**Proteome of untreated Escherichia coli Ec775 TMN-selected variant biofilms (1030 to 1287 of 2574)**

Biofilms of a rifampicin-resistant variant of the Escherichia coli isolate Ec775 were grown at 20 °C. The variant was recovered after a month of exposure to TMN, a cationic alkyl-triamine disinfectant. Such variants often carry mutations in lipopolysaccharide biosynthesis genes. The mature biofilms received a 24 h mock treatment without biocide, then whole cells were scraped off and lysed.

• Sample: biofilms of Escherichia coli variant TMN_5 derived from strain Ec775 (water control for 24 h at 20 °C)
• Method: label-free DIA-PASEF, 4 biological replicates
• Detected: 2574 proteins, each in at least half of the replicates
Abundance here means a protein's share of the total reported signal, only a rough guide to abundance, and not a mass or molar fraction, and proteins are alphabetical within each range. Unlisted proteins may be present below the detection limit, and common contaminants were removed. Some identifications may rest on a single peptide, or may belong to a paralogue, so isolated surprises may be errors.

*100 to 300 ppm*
• Glutamate-pyruvate aminotransferase AlaA (alaA)
• AMP nucleosidase (amn)
• Protein ApaG (apaG)
• Protein AsmA (asmA)
• Cellulose synthase operon protein C (bcsC)
• Cyclic di-GMP binding protein BcsE (bcsE)
• Endoglucanase (bcsZ)
• Beta-barrel assembly-enhancing protease (bepA)
• Periplasmic beta-glucosidase (bglX)
• Pantothenate kinase (coaA)
• HTH-type transcriptional repressor CsqR (csqR)
• NADPH-dependent curcumin reductase (curA)
• Serine acetyltransferase (cysE)
• Cysteine synthase B (cysM)
• Sulfate adenylyltransferase subunit 1 (cysN)
• Succinyl-diaminopimelate desuccinylase (dapE)
• Diaminopimelate epimerase (dapF)
• Aerobic C4-dicarboxylate transport protein (dctA)
• PEP-dependent dihydroxyacetone kinase, phosphoryl donor subunit DhaM (dhaM)
• DNA polymerase III subunit tau (dnaX)
• Disulfide bond formation protein B (dsbB)
• Thiol:disulfide interchange protein DsbG (dsbG)
• Ecotin (eco)
• Multidrug export protein EmrA (emrA)
• Phosphoethanolamine transferase EptC (eptC)
• 2,4-dienoyl-CoA reductase [(2E)-enoyl-CoA-producing] (fadH)
• 3-ketoacyl-CoA thiolase FadI (fadI)
• Long-chain acyl-CoA thioesterase FadM (fadM)
• Formate dehydrogenase-O major subunit (fdoG)
• DNA-binding protein Fis (fis)
• Flagellar hook-associated protein 2 (fliD)
• Formate channel FocA (focA)
• Dihydrofolate synthase/folylpolyglutamate synthase (folC)
• GTP cyclohydrolase 1 (folE)
• Cell division protein FtsN (ftsN)
• Lactaldehyde reductase (fucO)
• Fumarate hydratase class I, aerobic (fumA)
• Galactose-1-phosphate uridylyltransferase (galT)
• NADP-specific glutamate dehydrogenase (gdhA)
• Nitrogen regulatory protein GlnK (glnK)
• Glutamine transport system permease protein GlnP (glnP)
• Glutamate/aspartate import permease protein GltJ (gltJ)
• HTH-type transcriptional regulator GntR (gntR)
• Probable phosphoglycerate mutase GpmB (gpmB)
• Guanosine-5'-triphosphate,3'-diphosphate pyrophosphatase (gppA)
• Protein HdeD (hdeD)
• Uroporphyrinogen decarboxylase (hemE)
• Ferrochelatase (hemH)
• High frequency lysogenization protein HflD (hflD)
• Histidinol-phosphate aminotransferase (hisC)
• Chaperone protein HscA (hscA)
• Hydrogenase-2 large chain (hybC)
• Small heat shock protein IbpA (ibpA)
• Dihydroxy-acid dehydratase (ilvD)
• Ditrans,polycis-undecaprenyl-diphosphate synthase ((2E,6E)-farnesyl-diphosphate specific) (ispU)
• LexA repressor (lexA)
• Leu/Ile/Val-binding protein (livJ)
• Lipoprotein-releasing system transmembrane protein LolC (lolC)
• Lipopolysaccharide export system permease protein LptG (lptG)
• UDP-3-O-acyl-N-acetylglucosamine deacetylase (lpxC)
• Lipid A biosynthesis myristoyltransferase (lpxM)
• 3-hydroxy-5-phosphonooxypentane-2,4-dione thiolase (lsrF)
• Maltose/maltodextrin transport system permease protein MalF (malF)
• Macrodomain Ter protein (matP)
• HTH-type transcriptional regulator McbR (mcbR)
• Multidrug resistance protein MdtF (mdtF)
• Bifunctional aspartokinase/homoserine dehydrogenase 2 (metL)
• Galactose/methyl galactoside import ATP-binding protein MglA (mglA)
• Galactose/methyl galactoside import permease protein MglC (mglC)
• Septum site-determining protein MinC (minC)
• Intermembrane phospholipid transport system ATP-binding protein MlaF (mlaF)
• Membrane-bound lytic murein transglycosylase B (mltB)
• DNA-binding transcriptional dual regulator ModE (modE)
• Penicillin-binding protein 1A (mrcA)
• Mlc titration factor A (mtfA)
• Chromosome partition protein MukB (mukB)
• UDP-N-acetylmuramoyl-tripeptide--D-alanyl-D-alanine ligase (murF)
• UDP-N-acetylglucosamine--N-acetylmuramyl-(pentapeptide) pyrophosphoryl-undecaprenol N-acetylglucosamine transferase (murG)
• Glutamate racemase (murI)
• NAD kinase (nadK)
• Nickel-binding periplasmic protein (nikA)
• Lipoprotein NlpE (nlpE)
• ADP compounds hydrolase NudE (nudE)
• Phosphatase NudJ (nudJ)
• NADH-quinone oxidoreductase subunit N (nuoN)
• DNA-binding transcriptional dual regulator OxyR (oxyR)
• Polyamine export protein (paeA)
• DNA topoisomerase 4 subunit B (parE)
• Peptidyl-lysine N-acetyltransferase PatZ (patZ)
• Xaa-Pro aminopeptidase (pepP)
• Protein PhoH (phoH)
• Deoxyribodipyrimidine photo-lyase (phrB)
• Phospholipase A1 (pldA)
• 1-acyl-sn-glycerol-3-phosphate acyltransferase (plsC)
• Nicotinamide-nucleotide amidohydrolase PncC (pncC)
• Spermidine/putrescine import ATP-binding protein PotA (potA)
• Exopolyphosphatase (ppx)
• Proline/betaine transporter (proP)
• 2-methylcitrate dehydratase (prpD)
• Thiosulfate sulfurtransferase PspE (pspE)
• Peptidyl-tRNA hydrolase (pth)
• Phosphoribosylglycinamide formyltransferase (purN)
• Sodium/proline symporter (putP)
• 5-oxoprolinase subunit C (pxpC)
• 7-cyano-7-deazaguanine synthase (queC)
• RNase adapter protein RapZ (rapZ)
• Probable pyridine nucleotide-disulfide oxidoreductase RclA (rclA)
• Phosphotransferase RcsD (rcsD)
• GTP cyclohydrolase-2 (ribA)
• Bifunctional riboflavin kinase/FMN adenylyltransferase (ribF)
• Ribosomal-protein-serine acetyltransferase (rimL)
• Ribosomal protein uS12 methylthiotransferase RimO (rimO)
• Ribosomal RNA large subunit methyltransferase H (rlmH)
• Ribosomal RNA large subunit methyltransferase I (rlmI)
• Ribosomal large subunit pseudouridine synthase C (rluC)
• Ribonuclease G (rng)
• ECF RNA polymerase sigma-E factor (rpoE)
• Small ribosomal subunit protein uS17 (rpsQ)
• Anti-sigma-E factor RseA (rseA)
• Ribosomal RNA small subunit methyltransferase D (rsmD)
• DNA gyrase inhibitor (sbmC)
• Selenocysteine-specific elongation factor (selB)
• N-methyl-L-tryptophan oxidase (solA)
• Polyamine aminopropyltransferase (speE)
• Soluble pyridine nucleotide transhydrogenase (sthA)
• Iron-sulfur cluster assembly protein SufA (sufA)
• Trans-aconitate 2-methyltransferase (tam)
• L-cystine transporter TcyP (tcyP)
• Tellurite methyltransferase (tehB)
• tRNA sulfurtransferase (thiI)
• Thiamine-monophosphate kinase (thiL)
• Bifunctional aspartokinase/homoserine dehydrogenase 1 (thrA)
• Thymidylate synthase (thyA)
• tRNA hydroxylation protein P (trhP)
• tRNA/tmRNA (uracil-C(5))-methyltransferase (trmA)
• HTH-type transcriptional regulatory protein TyrR (tyrR)
• 3-octaprenyl-4-hydroxybenzoate carboxy-lyase (ubiD)
• Mannonate dehydratase (uxuA)
• D-mannonate oxidoreductase (uxuB)
• Lipopolysaccharide heptosyltransferase 2 (waaF)
• Lipopolysaccharide glucosyltransferase WaaG (waaG)
• DNA-binding and peroxide stress resistance protein YaaA (yaaA)
• UPF0231 protein YacL (yacL)
• Uncharacterized ABC transporter ATP-binding protein YadG (yadG)
• Uncharacterized protein YaiL (yaiL)
• Protein/nucleic acid deglycase 3 (yajL)
• Putative glutamate--cysteine ligase 2 (ybdK)
• UPF0194 membrane protein YbhG (ybhG)
• Sugar phosphatase YbiV (ybiV)
• UPF0145 protein YbjQ (ybjQ)
• Putative oxidoreductase YceM (yceM)
• Uncharacterized oxidoreductase YciK (yciK)
• Uncharacterized protein YdcY (ydcY)
• Cold shock protein YdfK (ydfK)
• Uncharacterized oxidoreductase YdhV (ydhV)
• Protein YecM (yecM)
• Lipid kinase YegS (yegS)
• Uncharacterized HTH-type transcriptional regulator YeiE (yeiE)
• Zinc chaperone YeiR (yeiR)
• Uncharacterized ABC transporter ATP-binding protein YejF (yejF)
• NMN amidohydrolase-like protein YfaY (yfaY)
• Purine nucleoside phosphorylase YfiH (yfiH)
• Uncharacterized oxidoreductase YgfF (ygfF)
• Uncharacterized oxidoreductase YghA (yghA)
• UPF0313 protein YgiQ (ygiQ)
• Uncharacterized oxidoreductase YgjR (ygjR)
• Uncharacterized protein YhcO (yhcO)
• Protein YhgF (yhgF)
• Probable lipoprotein YiaD (yiaD)
• Inner membrane protein YiaV (yiaV)
• Uncharacterized protein YidR (yidR)
• HTH-type transcriptional regulator YjdC (yjdC)
• Uncharacterized protein YncE (yncE)
• Uncharacterized protein YpfJ (ypfJ)
• Flavodoxin YqcA (yqcA)
• Cell division protein ZapD (zapD)
• Cell division protein ZipA (zipA)
• High-affinity zinc uptake system protein ZnuA (znuA)

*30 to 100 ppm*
• Alkyl hydroperoxide reductase subunit F (ahpF)
• Putative acyl-CoA dehydrogenase AidB (aidB)
• D-allose-binding periplasmic protein (alsB)
• Undecaprenyl-phosphate 4-deoxy-4-formamido-L-arabinose transferase (arnC)
• Shikimate kinase 2 (aroL)
• Arginine transport ATP-binding protein ArtP (artP)
• FMN-dependent NADH:quinone oxidoreductase (azoR)
• Cellulose biosynthesis protein BcsF (bcsF)
• Cellulose biosynthesis protein BcsQ (bcsQ)
• HTH-type transcriptional repressor BluR (bluR)
• Chemotaxis protein CheW (cheW)
• NAD-dependent protein deacylase (cobB)
• Curli production assembly/transport component CsgF (csgF)
• PF03932 family protein CutC (cutC)
• Glutathione/L-cysteine transport system ATP-binding/permease protein CydC (cydC)
• Diacylglycerol kinase (dgkA)
• Co-chaperone protein DjlA (djlA)
• Dipeptide and tripeptide permease A (dtpA)
• GTPase Era (era)
• Exu regulon transcriptional regulator (exuR)
• Flagellar motor switch protein FliN (fliN)
• Flagellar regulator flk (flk)
• Dihydroneopterin triphosphate 2'-epimerase (folX)
• S-(hydroxymethyl)glutathione dehydrogenase (frmA)
• Cell division protein FtsP (ftsP)
• Bifunctional uridylyltransferase/uridylyl-removing enzyme (glnD)
• DNA-binding transcriptional regulator NtrC (glnG)
• Glycerate 3-kinase (glxK)
• Protoporphyrinogen IX dehydrogenase [quinone] (hemG)
• ATP-dependent RNA helicase HrpA (hrpA)
• Hexitol phosphatase A (hxpA)
• Formate hydrogenlyase regulatory protein HycA (hycA)
• HTH-type transcriptional regulator IscR (iscR)
• Uncharacterized tRNA/rRNA methyltransferase LasT (lasT)
• L-lactate dehydrogenase (lldD)
• 4-alpha-glucanotransferase (malQ)
• Protein MalY (malY)
• Met repressor (metJ)
• Membrane-bound lytic murein transglycosylase A (mltA)
• Peptide methionine sulfoxide reductase MsrB (msrB)
• Chromosome partition protein MukE (mukE)
• UDP-N-acetylenolpyruvoylglucosamine reductase (murB)
• N-acetylneuraminate anomerase NanQ (nanQ)
• Cytochrome c-type protein NapC (napC)
• HTH-type transcriptional repressor NsrR (nsrR)
• Oligopeptide transport ATP-binding protein OppD (oppD)
• Serine recombinase PinQ (pinQ)
• Peptide chain release factor RF1 (prfA)
• 2-methylisocitrate lyase (prpB)
• 2-methylcitrate synthase (prpC)
• Phosphoenolpyruvate-dependent phosphotransferase system (ptsP)
• Pyrimidine-specific ribonucleoside hydrolase RihA (rihA)
• 23S rRNA (guanine(745)-N(1))-methyltransferase (rlmA)
• Dual-specificity RNA pseudouridine synthase RluA (rluA)
• Dual-specificity RNA pseudouridine synthase RluF (rluF)
• Ribosomal RNA small subunit methyltransferase E (rsmE)
• Transcriptional regulatory protein RstA (rstA)
• Sulfate-binding protein (sbp)
• Protein SseB (sseB)
• Iron-sulfur cluster assembly protein SufB (sufB)
• PFL-like enzyme TdcE (tdcE)
• PTS system trehalose-specific EIIBC component (treB)
• 2-octaprenylphenol hydroxylase (ubiI)
• Lipopolysaccharide 1,2-glucosyltransferase (waaJ)
• UDP-N-acetyl-D-mannosamine dehydrogenase (wecC)
• Uncharacterized protein YbfA (ybfA)
• Uncharacterized protein YcbJ (ycbJ)
• Oxaloacetate tautomerase YcgM (ycgM)
• Acyl-CoA thioester hydrolase YciA (yciA)
• Uncharacterized protein YdeI (ydeI)
• Putative selenoprotein YdfZ (ydfZ)
• Uncharacterized lipoprotein YedD (yedD)
• Uncharacterized Nudix hydrolase YfcD (yfcD)
• Putative carbamoyltransferase YgeW (ygeW)
• Probable ATP-binding protein YheS (yheS)
• Inner membrane protein YibH (yibH)
• Zinc chaperone YjiA (yjiA)
• Uncharacterized metal-dependent hydrolase YjjV (yjjV)
• NADPH-dependent aldehyde reductase YqhD (yqhD)
• Gamma-glutamylcyclotransferase family protein YtfP (ytfP)